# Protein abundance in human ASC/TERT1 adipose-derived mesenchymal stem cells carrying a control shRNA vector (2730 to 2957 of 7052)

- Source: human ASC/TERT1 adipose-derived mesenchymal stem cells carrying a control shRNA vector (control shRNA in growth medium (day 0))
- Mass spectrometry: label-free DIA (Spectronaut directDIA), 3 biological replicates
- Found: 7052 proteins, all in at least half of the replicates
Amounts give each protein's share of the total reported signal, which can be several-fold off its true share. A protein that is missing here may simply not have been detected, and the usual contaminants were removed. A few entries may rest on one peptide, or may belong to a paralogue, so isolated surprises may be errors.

| rank | gene | share (ppm) |
| --- | --- | --- |
| 2730 | HMGN1 | 26 |
| 2731 | EIF2B1 | 26 |
| 2732 | EMC4 | 26 |
| 2733 | POLR1C | 26 |
| 2734 | CD2BP2 | 26 |
| 2735 | TFF3 | 26 |
| 2736 | ADK | 26 |
| 2737 | TRADD | 26 |
| 2738 | ACOT8 | 26 |
| 2739 | RTN1 | 26 |
| 2740 | P4HTM | 26 |
| 2741 | ATG7 | 26 |
| 2742 | MAD2L1 | 26 |
| 2743 | MAGOH | 26 |
| 2744 | KLC2 | 26 |
| 2745 | IRS1 | 26 |
| 2746 | TECR | 26 |
| 2747 | MT-ATP8 | 26 |
| 2748 | NMT2 | 26 |
| 2749 | RILPL1 | 26 |
| 2750 | NCOA5 | 26 |
| 2751 | AKR1C2 | 26 |
| 2752 | CERCAM | 26 |
| 2753 | DPCD | 26 |
| 2754 | EI24 | 26 |
| 2755 | HDAC7 | 26 |
| 2756 | RHOT2 | 26 |
| 2757 | TLR9 | 26 |
| 2758 | TNPO2 | 26 |
| 2759 | IFITM2 | 26 |
| 2760 | TRPM4 | 26 |
| 2761 | RIMOC1 | 26 |
| 2762 | GON7 | 26 |
| 2763 | LSM14B | 26 |
| 2764 | PKD1 | 26 |
| 2765 | VPS52 | 26 |
| 2766 | CPSF1 | 26 |
| 2767 | NSA2 | 26 |
| 2768 | NOL10 | 26 |
| 2769 | CCN1 | 26 |
| 2770 | CUX1 | 26 |
| 2771 | RAPH1 | 26 |
| 2772 | PRKAG1 | 26 |
| 2773 | MRPL44 | 25 |
| 2774 | SMG6 | 25 |
| 2775 | THNSL1 | 25 |
| 2776 | SEC24B | 25 |
| 2777 | RBM17 | 25 |
| 2778 | SYNPO | 25 |
| 2779 | THOC7 | 25 |
| 2780 | RDH14 | 25 |
| 2781 | DNAJC2 | 25 |
| 2782 | MXRA8 | 25 |
| 2783 | UBE4A | 25 |
| 2784 | SPCS1 | 25 |
| 2785 | COQ6 | 25 |
| 2786 | PPP2R5C | 25 |
| 2787 | UBE2V2 | 25 |
| 2788 | HS1BP3 | 25 |
| 2789 | ISCA2 | 25 |
| 2790 | SLC27A1 | 25 |
| 2791 | LUM | 25 |
| 2792 | RBM28 | 25 |
| 2793 | UBL5 | 25 |
| 2794 | ARIH1 | 25 |
| 2795 | CNOT3 | 25 |
| 2796 | SURF4 | 25 |
| 2797 | PNPLA6 | 25 |
| 2798 | GABARAPL2 | 25 |
| 2799 | PLXNA1 | 25 |
| 2800 | GEMIN7 | 25 |
| 2801 | SRSF11 | 25 |
| 2802 | NTMT1 | 25 |
| 2803 | ASPSCR1 | 25 |
| 2804 | HSPA13 | 25 |
| 2805 | CTRB1/CTRB2 | 25 |
| 2806 | GALNS | 25 |
| 2807 | IKBKG | 25 |
| 2808 | UBE2R2 | 25 |
| 2809 | ARL2BP | 25 |
| 2810 | SLC30A1 | 25 |
| 2811 | HMGB3 | 25 |
| 2812 | TXLNG | 25 |
| 2813 | PHIP | 25 |
| 2814 | DNAJB6 | 25 |
| 2815 | PWP2 | 25 |
| 2816 | WDR5 | 25 |
| 2817 | SHFL | 25 |
| 2818 | IRAK4 | 25 |
| 2819 | AFG2A | 25 |
| 2820 | P2RX2 | 25 |
| 2821 | PXDN | 25 |
| 2822 | RAD21 | 25 |
| 2823 | ADNP2 | 25 |
| 2824 | SLAIN2 | 25 |
| 2825 | PAK1IP1 | 25 |
| 2826 | LAS1L | 25 |
| 2827 | MRPS6 | 25 |
| 2828 | MSI2 | 25 |
| 2829 | POP1 | 25 |
| 2830 | ABCF2 | 25 |
| 2831 | NOL7 | 25 |
| 2832 | SH3PXD2A | 25 |
| 2833 | UBA7 | 25 |
| 2834 | CRELD1 | 25 |
| 2835 | POLR2M | 25 |
| 2836 | TFG | 25 |
| 2837 | SNX18 | 25 |
| 2838 | FHIP2A | 25 |
| 2839 | TKFC | 25 |
| 2840 | GSKIP | 24 |
| 2841 | H3C1 | 24 |
| 2842 | BPGM | 24 |
| 2843 | CNPY4 | 24 |
| 2844 | BCAS2 | 24 |
| 2845 | PPP2R1B | 24 |
| 2846 | NCK1 | 24 |
| 2847 | FUT11 | 24 |
| 2848 | TNPO3 | 24 |
| 2849 | EXOSC7 | 24 |
| 2850 | BRK1 | 24 |
| 2851 | SLC16A1 | 24 |
| 2852 | DCAF5 | 24 |
| 2853 | LSM4 | 24 |
| 2854 | PDCL | 24 |
| 2855 | NUMBL | 24 |
| 2856 | OLFM3 | 24 |
| 2857 | PCCB | 24 |
| 2858 | NIFK | 24 |
| 2859 | IFIT5 | 24 |
| 2860 | STUB1 | 24 |
| 2861 | ZFPL1 | 24 |
| 2862 | PRODH2 | 24 |
| 2863 | WIPI2 | 24 |
| 2864 | PIN1 | 24 |
| 2865 | PRP4K | 24 |
| 2866 | FNTB | 24 |
| 2867 | GAMT | 24 |
| 2868 | UBXN6 | 24 |
| 2869 | NF2 | 24 |
| 2870 | DDX56 | 24 |
| 2871 | NIBAN1 | 24 |
| 2872 | TNFAIP2 | 24 |
| 2873 | FRG1 | 24 |
| 2874 | TRAPPC1 | 24 |
| 2875 | TCEAL2 | 24 |
| 2876 | RGCC | 24 |
| 2877 | UBE2H | 24 |
| 2878 | MAD1L1 | 24 |
| 2879 | TRIP13 | 24 |
| 2880 | CEBPB | 24 |
| 2881 | ERGIC3 | 24 |
| 2882 | OSGEP | 24 |
| 2883 | CRYBG1 | 24 |
| 2884 | NECTIN2 | 24 |
| 2885 | CD276 | 24 |
| 2886 | TRIM11 | 24 |
| 2887 | GLMP | 24 |
| 2888 | PPP1R12C | 24 |
| 2889 | SPECC1L | 24 |
| 2890 | MSH2 | 24 |
| 2891 | LAMB2 | 24 |
| 2892 | EIF2D | 24 |
| 2893 | ECM1 | 24 |
| 2894 | FOXK1 | 24 |
| 2895 | NT5C2 | 24 |
| 2896 | POGLUT1 | 24 |
| 2897 | TSC22D4 | 24 |
| 2898 | LRCH1 | 24 |
| 2899 | CDC123 | 24 |
| 2900 | CEP152 | 24 |
| 2901 | SNRPB2 | 24 |
| 2902 | SMAD4 | 24 |
| 2903 | CASR | 24 |
| 2904 | RIGI | 24 |
| 2905 | MRPS26 | 24 |
| 2906 | USP47 | 24 |
| 2907 | NEDD4L | 24 |
| 2908 | MRPL11 | 23 |
| 2909 | RFTN1 | 23 |
| 2910 | AGK | 23 |
| 2911 | LAMTOR4 | 23 |
| 2912 | MRPS9 | 23 |
| 2913 | SMCHD1 | 23 |
| 2914 | PPP1R8 | 23 |
| 2915 | PRMT3 | 23 |
| 2916 | NUP188 | 23 |
| 2917 | CREB1 | 23 |
| 2918 | TBC1D8B | 23 |
| 2919 | CTBP2 | 23 |
| 2920 | PPP1R11 | 23 |
| 2921 | DBT | 23 |
| 2922 | COASY | 23 |
| 2923 | CD163 | 23 |
| 2924 | AVEN | 23 |
| 2925 | ARAF | 23 |
| 2926 | VAMP7 | 23 |
| 2927 | NEK7 | 23 |
| 2928 | NEMF | 23 |
| 2929 | ACADVL | 23 |
| 2930 | HIF1AN | 23 |
| 2931 | IKBKB | 23 |
| 2932 | BNIP1 | 23 |
| 2933 | CAB39 | 23 |
| 2934 | GLTP | 23 |
| 2935 | NEU1 | 23 |
| 2936 | GNA13 | 23 |
| 2937 | RAB29 | 23 |
| 2938 | FNBP1 | 23 |
| 2939 | PGAM5 | 23 |
| 2940 | FOCAD | 23 |
| 2941 | SNX17 | 23 |
| 2942 | ABCF3 | 23 |
| 2943 | ZFAND1 | 23 |
| 2944 | TXNL4A | 23 |
| 2945 | COG8 | 23 |
| 2946 | NUP50 | 23 |
| 2947 | MCCC1 | 23 |
| 2948 | EXOSC4 | 23 |
| 2949 | TRIM56 | 23 |
| 2950 | MAN2B2 | 23 |
| 2951 | ASF1A | 23 |
| 2952 | CD63 | 23 |
| 2953 | NLE1 | 23 |
| 2954 | CFAP20 | 23 |
| 2955 | MTHFS | 23 |
| 2956 | CLCN7 | 23 |
| 2957 | BAIAP2 | 23 |